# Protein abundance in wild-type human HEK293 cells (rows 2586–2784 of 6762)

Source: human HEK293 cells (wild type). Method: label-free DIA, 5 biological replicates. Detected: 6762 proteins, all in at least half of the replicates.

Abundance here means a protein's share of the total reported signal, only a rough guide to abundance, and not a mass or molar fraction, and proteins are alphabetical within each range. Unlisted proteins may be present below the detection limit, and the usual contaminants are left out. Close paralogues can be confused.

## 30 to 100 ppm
AAGAB
ABLIM1
ABRAXAS2
ACAD11
ACSL1
ACTR1B
ADPGK
AGPAT5
ANAPC4
ANKFY1
APOL2
ARAF
ARF6
ARFGAP1
ARHGAP17
ARPC1B
ATL2
ATP1A3
ATP6V0A1
BOD1L1
BROX
CALD1
CASP7
CC2D1A
CDC34
CDK5
CLPTM1
CMTR1
CNOT2
CNOT3
CNOT6
CNTN1
COA7
COG7
COQ3
CPSF4
CPT2
CTR9
CWF19L1
CYB5R1
CYFIP2
CYTH1
DDX10
DDX24
DDX52
DHX16
DHX38
EIF2AK2
EPCAM
EPN1
ERI3
ESPL1
EXOC8
FAHD1
FBXO17
FMR1
FOXK1
FOXK2
GABARAPL2
GAK
GALM
GBA1
GBF1
GIT1
GLMN
GLUL
GMDS
GMPR2
GNB1L
GORASP2
GPX4
GRAMD1A
GSS
GTF3C1
HIKESHI
HP1BP3
HSBP1
HTRA2
ICMT
INF2
ISG20L2
JAM3
KIAA1143
KIF1A
LAMTOR3
LIN28B
LPCAT3
LTV1
LYRM4
MAGED2
MAN2B1
MAPK3
MED4
MESD
METTL2B
MKRN2
MRPL20
MTFP1
NAT14
NDUFB5
NECTIN2
NELFCD
NUBP1
NUCB2
NUDT16L1
NUP42
OGA
OGFR
ORC2
ORC5
OXSR1
P3H1
PACSIN2
PC
PDF
PDRG1
PGGT1B
PHAX
PHF10
PIGO
PLEKHF1
PML
POLR2D
PPP1R9B
PPP6R3
PRIM2
PRKAA1
PRKAG1
PRKCA
PSMG3
PTPN9
PUM3
QSOX2
RAB11FIP1
RAB23
RAB31
RABGGTB
RACGAP1
RAP2C
RBM27
RBPJ
RHEB
RHOG
RHOT1
RNMT
RPS6KB1
RRAGA
RSU1
RTF1
SCARB2
SCD5
SEPTIN8
SFXN2
SGTB
SHKBP1
SHPK
SLC1A3
SLTM
SMAP1
SNTB2
SNX15
SSU72
STEAP3
STRN
STRN4
STX12
SUCLG2
SZRD1
TBL1XR1
TELO2
TEX264
TFIP11
THOC5
TIMM17B
TIPRL
TMEM106B
TMSB10
TMTC3
TPM1
TRAF2
TTC4
TUBGCP4
UBE2C
UGDH
UQCC1
USP48
UTP20
UTP6
VARS2
WAPL
WASF2
WDR26
WDR6
WDR62
WRNIP1
YKT6
ZC3H15
ZIC2
ZNF428